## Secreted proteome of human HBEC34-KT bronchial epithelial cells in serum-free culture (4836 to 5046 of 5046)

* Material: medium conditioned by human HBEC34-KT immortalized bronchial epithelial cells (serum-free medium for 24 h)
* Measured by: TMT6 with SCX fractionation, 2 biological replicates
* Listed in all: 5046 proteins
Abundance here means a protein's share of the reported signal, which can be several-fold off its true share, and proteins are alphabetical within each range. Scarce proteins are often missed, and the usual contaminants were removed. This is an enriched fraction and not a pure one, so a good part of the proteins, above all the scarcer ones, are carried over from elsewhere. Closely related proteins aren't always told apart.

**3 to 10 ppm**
* Phosphatidylserine lipase ABHD16A (ABHD16A)
* A disintegrin and metalloproteinase with thrombospondin motifs 8 (ADAMTS8)
* ATPase family gene 2 protein homolog B (AFG2B)
* A-kinase anchor protein 8 (AKAP8)
* Ankyrin repeat and SAM domain-containing protein 1A (ANKS1A)
* tRNA endonuclease ANKZF1 (ANKZF1)
* AP-1 complex subunit sigma-2 (AP1S2)
* Adenomatous polyposis coli protein (APC)
* Rho guanine nucleotide exchange factor 5 (ARHGEF5)
* Cyclic AMP-dependent transcription factor ATF-6 alpha (ATF6)
* Ubiquitin-like protein ATG12 (ATG12)
* Cell death regulator Aven (AVEN)
* Beta-1,3-glucosyltransferase (B3GLCT)
* Bromodomain adjacent to zinc finger domain protein 2B (BAZ2B)
* Biogenesis of lysosome-related organelles complex 1 subunit 3 (BLOC1S3)
* TATA-binding protein-associated factor 172 (BTAF1)
* Complement C1q tumor necrosis factor-related protein 4 (C1QTNF4)
* UPF0461 protein C5orf24 (C5orf24)
* Carbonic anhydrase-related protein 11 (CA11)
* Coiled-coil domain-containing protein 137 (CCDC137)
* Endosialin (CD248)
* Cell division control protein 45 homolog (CDC45)
* Centrosomal protein of 192 kDa (CEP192)
* Putative coiled-coil-helix-coiled-coil-helix domain-containing protein CHCHD2P9, mitochondrial (CHCHD2P9)
* Chromodomain-helicase-DNA-binding protein 6 (CHD6)
* Serine/threonine-protein kinase Chk2 (CHEK2)
* Cytosolic iron-sulfur assembly component 2B (CIAO2B)
* Protein capicua homolog (CIC)
* CLK4-associating serine/arginine rich protein (CLASRP)
* Coronin-2A (CORO2A)
* Carnitine O-palmitoyltransferase 1, liver isoform (CPT1A)
* Cancer/testis antigen 1 (CTAG1A)
* D-dopachrome decarboxylase (DDT)
* DNA fragmentation factor subunit beta (DFFB)
* Diacylglycerol kinase zeta (DGKZ)
* Divergent protein kinase domain 2A (DIPK2A)
* DnaJ homolog subfamily C member 12 (DNAJC12)
* DNA (cytosine-5)-methyltransferase 3A (DNMT3A)
* 2-(3-amino-3-carboxypropyl)histidine synthase subunit 1 (DPH1)
* Denticleless protein homolog (DTL)
* Dual specificity protein phosphatase 3 (DUSP3)
* Ephrin-B3 (EFNB3)
* ER membrane protein complex subunit 10 (EMC10)
* Structure-specific endonuclease subunit EME1 (EME1)
* Epidermal growth factor receptor kinase substrate 8 (EPS8)
* Protein phosphatase EYA3 (EYA3)
* Protein FAM221A (FAM221A)
* F-BAR and double SH3 domains protein 2 (FCHSD2)
* Ribosome-releasing factor 2, mitochondrial (GFM2)
* Gametogenetin-binding protein 2 (GGNBP2)
* GRB10-interacting GYF protein 1 (GIGYF1)
* Glucocorticoid-induced transcript 1 protein (GLCCI1)
* G patch domain-containing protein 1 (GPATCH1)
* Growth factor receptor-bound protein 7 (GRB7)
* G protein-coupled receptor kinase 5 (GRK5)
* 5-taurinomethyluridine-[tRNA] synthase subunit GTPB3, mitochondrial (GTPBP3)
* Histamine N-methyltransferase (HNMT)
* Homeobox protein Hox-B6 (HOXB6)
* Interferon-related developmental regulator 1 (IFRD1)
* Keratinocyte differentiation factor 1 (KDF1)
* Lysine-specific demethylase 4A (KDM4A)
* Uncharacterized protein KIAA2013 (KIAA2013)
* Protein Lines homolog 1 (LINS1)
* LLGL scribble cell polarity complex component 2 (LLGL2)
* Lysophosphatidylcholine acyltransferase 1 (LPCAT1)
* U6 snRNA-associated Sm-like protein LSm5 (LSM5)
* Microtubule-associated protein 6 (MAP6)
* Muscleblind-like protein 2 (MBNL2)
* E3 ubiquitin-protein ligase MIB2 (MIB2)
* MICAL-like protein 2 (MICALL2)
* Cyanocobalamin reductase / alkylcobalamin dealkylase (MMACHC)
* ER membrane protein complex subunit 5 (MMGT1)
* Mortality factor 4-like protein 2 (MORF4L2)
* Small ribosomal subunit protein bS16m (MRPS16)
* Small ribosomal subunit protein bS21m (MRPS21)
* Metaxin-3 (MTX3)
* NGFI-A-binding protein 2 (NAB2)
* Neurochondrin (NCDN)
* Nuclear envelope integral membrane protein 1 (NEMP1)
* Nuclear factor NF-kappa-B p100 subunit (NFKB2)
* Transcriptional repressor NF-X1 (NFX1)
* Non-homologous end-joining factor 1 (NHEJ1)
* NHS-like protein 1 (NHSL1)
* Neuroligin-1 (NLGN1)
* Nuclear exosome regulator NRDE2 (NRDE2)
* Diphosphoinositol polyphosphate phosphohydrolase 3-alpha (NUDT10)
* Acyl-coenzyme A diphosphatase NUDT19 (NUDT19)
* Occludin (OCLN)
* Origin recognition complex subunit 3 (ORC3)
* Oxysterol-binding protein-related protein 6 (OSBPL6)
* Protein mono-ADP-ribosyltransferase PARP12 (PARP12)
* Proenkephalin-A (PENK)
* PHD finger protein 12 (PHF12)
* PIH1 domain-containing protein 1 (PIH1D1)
* Type 1 phosphatidylinositol 4,5-bisphosphate 4-phosphatase (PIP4P1)
* Phosphatidylinositol 4-phosphate 5-kinase type-1 gamma (PIP5K1C)
* Pleckstrin homology domain-containing family O member 1 (PLEKHO1)
* PMS1 protein homolog 1 (PMS1)
* Probable thioesterase PNKD (PNKD)
* GDP-fucose protein O-fucosyltransferase 2 (POFUT2)
* DNA-directed RNA polymerases I, II, and III subunit RPABC4 (POLR2K)
* Ribonuclease P protein subunit p20 (POP7)
* Liprin-beta-1 (PPFIBP1)
* Protein phosphatase 1 regulatory subunit 12C (PPP1R12C)
* Apoptosis-stimulating of p53 protein 1 (PPP1R13B)
* Protein kinase C zeta type (PRKCZ)
* Proteasome assembly chaperone 4 (PSMG4)
* Pentraxin-related protein PTX3 (PTX3)
* Rap1 GTPase-activating protein 1 (RAP1GAP)
* Rap guanine nucleotide exchange factor 6 (RAPGEF6)
* Ras GTPase-activating protein 1 (RASA1)
* RNA-binding protein 34 (RBM34)
* Receptor expression-enhancing protein 6 (REEP6)
* N-acetylaspartylglutamate synthase A (RIMKLA)
* Retinitis pigmentosa 9 protein (RP9)
* Retrotransposon Gag-like protein 8B (RTL8B)
* Signal peptidase complex catalytic subunit SEC11A (SEC11A)
* Signal peptidase complex catalytic subunit SEC11C (SEC11C)
* Sarcolemmal membrane-associated protein (SLMAP)
* snRNA-activating protein complex subunit 4 (SNAPC4)
* U4/U6.U5 small nuclear ribonucleoprotein 27 kDa protein (SNRNP27)
* Signal peptidase complex subunit 1 (SPCS1)
* Protein spire homolog 1 (SPIRE1)
* Serum response factor (SRF)
* Serine/threonine-protein kinase 32C (STK32C)
* Supervillin (SVIL)
* Synaptogyrin-3 (SYNGR3)
* Synaptojanin-2 (SYNJ2)
* E3 ubiquitin-protein ligase synoviolin (SYVN1)
* Protein TANC1 (TANC1)
* Tyrosyl-DNA phosphodiesterase 2 (TDP2)
* Tudor domain-containing protein 3 (TDRD3)
* Transcriptional enhancer factor TEF-1 (TEAD1)
* Threonine synthase-like 1 (THNSL1)
* Mitochondrial import inner membrane translocase subunit Tim17-B (TIMM17B)
* Transmembrane protein 11, mitochondrial (TMEM11)
* Transmembrane protein 205 (TMEM205)
* Trinucleotide repeat-containing gene 6B protein (TNRC6B)
* 18S rRNA aminocarboxypropyltransferase (TSR3)
* Ubiquilin-1 (UBQLN1)
* E3 ubiquitin-protein ligase UBR3 (UBR3)
* Ubiquitin domain-containing protein 2 (UBTD2)
* Ubiquitin-fold modifier 1 (UFM1)
* Ubiquinol-cytochrome c reductase complex assembly factor 2 (UQCC2)
* WD repeat-containing protein 76 (WDR76)
* WD repeat-containing protein 89 (WDR89)
* Xaa-Pro aminopeptidase 3 (XPNPEP3)
* mRNA decay activator protein ZFP36L2 (ZFP36L2)
* Zinc finger FYVE domain-containing protein 1 (ZFYVE1)
* Zinc finger protein with KRAB and SCAN domains 1 (ZKSCAN1)
* Zinc finger MIZ domain-containing protein 1 (ZMIZ1)
* E3 SUMO-protein ligase ZNF451 (ZNF451)
* E3 ubiquitin-protein ligase ZNRF1 (ZNRF1)

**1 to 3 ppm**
* A-kinase anchor protein 5 (AKAP5)
* Rho GTPase-activating protein 21 (ARHGAP21)
* Rho guanine nucleotide exchange factor 10 (ARHGEF10)
* E7EV07_HUMAN Rho guanine nucleotide exchange factor 4 (ARHGEF4)
* Armadillo repeat-containing X-linked protein 4 (ARMCX4)
* Bromodomain-containing protein 1 (BRD1)
* Protein CBFA2T3 (CBFA2T3)
* CDK5 regulatory subunit-associated protein 2 (CDK5RAP2)
* Cip1-interacting zinc finger protein (CIZ1)
* Protein cordon-bleu (COBL)
* Cancer/testis antigen 2 (CTAG2)
* Probable ATP-dependent RNA helicase DHX34 (DHX34)
* Enoyl-CoA hydratase domain-containing protein 3, mitochondrial (ECHDC3)
* Large ribosomal subunit protein mL64 (GADD45GIP1)
* Non-lysosomal glucosylceramidase (GBA2)
* GMP reductase 1 (GMPR)
* E3 ubiquitin-protein ligase HECW2 (HECW2)
* Homeobox protein Hox-B4 (HOXB4)
* Integrator complex subunit 14 (INTS14)
* Inosine triphosphate pyrophosphatase (ITPA)
* Protein max (MAX)
* Myelin basic protein (MBP)
* Mediator of RNA polymerase II transcription subunit 12 (MED12)
* Methylated-DNA--protein-cysteine methyltransferase (MGMT)
* Stromelysin-3 (MMP11)
* Nuclear valosin-containing protein-like (NVL)
* Oxysterol-binding protein-related protein 10 (OSBPL10)
* Calmodulin regulator protein PCP4 (PCP4)
* ProSAAS (PCSK1N)
* Peroxisomal ATPase PEX1 (PEX1)
* Pleckstrin homology domain-containing family A member 7 (PLEKHA7)
* Pleckstrin homology domain-containing family G member 3 (PLEKHG3)
* Proline-rich protein 12 (PRR12)
* Rap guanine nucleotide exchange factor 1 (RAPGEF1)
* ATP-dependent DNA helicase Q5 (RECQL5)
* Retinoic acid receptor RXR-beta (RXRB)
* Homeobox protein SIX1 (SIX1)
* Transcription factor Sp6 (SP6)
* Protein spinster homolog 1 (SPNS1)
* Tonsoku-like protein (TONSL)
* tRNA methyltransferase 10 homolog A (TRMT10A)
* Vacuolar protein sorting-associated protein 8 homolog (VPS8)
* Vesicle transport through interaction with t-SNAREs homolog 1A (VTI1A)
* Serine/threonine-protein kinase WNK3 (WNK3)
* Zinc finger protein 143 (ZNF143)
* Zinc finger protein 615 (ZNF615)

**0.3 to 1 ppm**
* Chloride channel CLIC-like protein 1 (CLCC1)
* BRCA2-interacting transcriptional repressor EMSY (EMSY)
* Ectonucleotide pyrophosphatase/phosphodiesterase family member 1 (ENPP1)
* GTP cyclohydrolase 1 feedback regulatory protein (GCHFR)
* Golgin subfamily A member 1 (GOLGA1)
* Mediator of RNA polymerase II transcription subunit 15 (MED15)
* Group 3 secretory phospholipase A2 (PLA2G3)
* Ribonuclease P protein subunit p29 (POP4)
* Protein phosphatase 1 regulatory subunit 14C (PPP1R14C)
* Y+L amino acid transporter 2 (SLC7A6)
* BRCA1-A complex subunit RAP80 (UIMC1)

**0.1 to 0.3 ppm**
* Trinucleotide repeat-containing gene 6C protein (TNRC6C)